# Danio rerio hdlbpb (High density lipoprotein-binding protein b)

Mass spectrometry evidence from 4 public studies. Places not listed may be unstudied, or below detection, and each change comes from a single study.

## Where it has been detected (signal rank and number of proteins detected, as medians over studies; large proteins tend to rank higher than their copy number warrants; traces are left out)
- larval trunk | rank 1600 of 6800 (1 study)
- embryo | rank 3600 of 7700 (1 study)
- larva | rank 3500 of 6000 (1 study)

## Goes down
- zebrafish PAC2 embryonic cell line cultured cells | day 14 (stationary phase) vs day 8 (exponential phase) | 1.6-fold (n=4)